ATF4 – Cyclic AMP-dependent transcription factor ATF-4 in Homo sapiens [P18848]

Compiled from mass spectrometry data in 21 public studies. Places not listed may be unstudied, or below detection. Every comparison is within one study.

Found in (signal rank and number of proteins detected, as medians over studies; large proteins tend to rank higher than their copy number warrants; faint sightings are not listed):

• SUM159PT cells — no. 3300 of 6400 (1 study)
• naive T cells — no. 3400 of 5400 (1 study)
• MD55A3 cells — no. 4600 of 7700 (1 study)

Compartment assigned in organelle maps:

• nucleus — NCI-H1975 cells, NCI-H2009 cells
• nucleus, including speckles — NCI-H322 cells
• nucleus, including nucleolus — U251 cells

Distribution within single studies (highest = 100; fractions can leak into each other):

• MDA-MB-468 cells 100, HCC1937 cells 48, SUM185PE cells 46, HCC1599 cells 41, down to MDA-MB-453 cells 21
• REH cells 100, COG-LL-319h cells 85, NALL-1 cells 78, Kasumi-9 cells 76, down to TALL-104 cells 31

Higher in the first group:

• human ALL-SIL T-cell acute lymphoblastic leukemia cells; triciribine (6 h) vs DMSO (6 h): 1.9× (n=4)
• human Calu-3 lung adenocarcinoma cells; ancestral SARS-CoV-2 (7 days) vs UV-inactivated ancestral virus: 1.4× (n=3)
• human Calu-3 lung adenocarcinoma cells; alpha variant SARS-CoV-2 (7 days) vs not infected: 1.3× (n=3)
• human HEK cells with inducible His-tagged AFG3L2; doxycycline-induced AFG3L2 E408Q vs uninduced (DMSO): 3.9× (n=5)
• human HEK cells with inducible His-tagged SPG7; doxycycline-induced wild-type SPG7 vs uninduced (DMSO): 2.5× (n=5)
• human HEK cells with inducible His-tagged SPG7; doxycycline-induced SPG7 E409Q vs uninduced (DMSO): 8.3× (n=5)
• human HEK293T cells; MLN4924 (2 µM, 24 h) vs DMSO: 2.5× (n=3)
• human HEK293T cells; cysteine-free medium vs complete medium (24 h): 4.5× (n=4)
• human HEK293T cells; 10-fold excess cysteine vs complete medium (24 h): 2.4× (n=4)
• human HEK293T cells; MG132 vs DMSO in complete medium: 2.5× (n=4)
• human HEK293T cells; MG132 vs DMSO in cysteine-free medium: 10× (n=4); this study has 3 more such comparisons
• human HFFF-TERT fibroblasts; MG132 (from 2 h after infection) vs no MG132, in vaccinia virus infection at 12 h: 4.8× (n=3)
• human HMC3 microglial cells; narciclasine (24 h) vs DMSO: 1.5× (n=3)
• human IMR90 lung fibroblasts; 8 uM Bortezomib (4 h) vs untreated, proliferative cells: quantified only in Prolif. + Bortezomib (n=4)
• human IMR90 lung fibroblasts; 8 uM Bortezomib (4 h) vs untreated, senescent cells: quantified only in Senescent + Bortezomib (n=4)
• human MD55A3 melanoma cells; IFNγ (250 U/ml, 48 h) vs untreated: 9.4× (n=2)
• human NCI-H1944 lung adenocarcinoma cells; IFN-γ (24 h) vs no IFN-γ, both with negative control siRNA: 3.4× (n=3)
• human NCI-H1944 lung adenocarcinoma cells; IFN-γ (48 h) vs no IFN-γ, both with negative control siRNA: 5.3× (n=3)
• human NCI-H1944 lung adenocarcinoma cells; IFN-γ (24 h) vs no IFN-γ, both with PTP4A1 siRNA: 3.1× (n=3)
• human NCI-H1944 lung adenocarcinoma cells; IFN-γ (48 h) vs no IFN-γ, both with PTP4A1 siRNA: 2.4× (n=3)

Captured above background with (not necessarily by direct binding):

• anti-GFP pull-downs from human HEK293T cells transiently expressing GFP-fusion proteins; GFP-TRIB3 pull-down vs GFP alone: quantified only in TRIB3 WT (n=3)
• anti-GFP pull-downs from human HEK293T cells transiently expressing GFP-fusion proteins; GFP-TRIB3 N-terminal deletion pull-down vs GFP alone: quantified only in TRIB3 dN (n=3)
• anti-GFP pull-downs from human HEK293T cells transiently expressing GFP-fusion proteins; GFP-TRIB3 C-terminal deletion pull-down vs GFP alone: quantified only in TRIB3 dC (n=3)
• streptavidin pull-downs of biotinylated proteins from human RKO cells expressing TurboID-TRIM52 vs streptavidin pull-downs of biotinylated proteins from human RKO cells expressing TurboID-EGFP; TurboID-TRIM52 pull-down vs TurboID-EGFP pull-down, both with epoxomicin: quantified only in TRIM52 epoxomicin (n=3)
• immunoprecipitates from human U2OS cells; anti-SUMO2/3 IP vs control IgG IP, in wild-type cells: quantified only in WT SUMO2/3 IP (n=3)
• immunoprecipitates from human U2OS cells; anti-SUMO2/3 IP vs control IgG IP, in SENP3 knockout cells: quantified only in KO SUMO2/3 IP (n=3)

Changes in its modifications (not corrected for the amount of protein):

• S248 phosphorylation (P18848): human A549 cells; HBSS starvation (1 h) vs fed DMEM: 2.8× higher (n=6)
• S248 phosphorylation (P18848): human BL-2 Burkitt lymphoma cells; 30 min anti-IgM stimulation vs unstimulated, both with DMSO solvent: 1.8× higher (n=2)
• S69 phosphorylation (P18848): human BL-2 Burkitt lymphoma cells; 30 min anti-IgM stimulation vs unstimulated, both with DMSO solvent: 1.4× higher (n=2)
• S69 phosphorylation (P18848): human DLD-1 cells; 10% serum (10 min) vs untreated: 2.9× higher (n=4)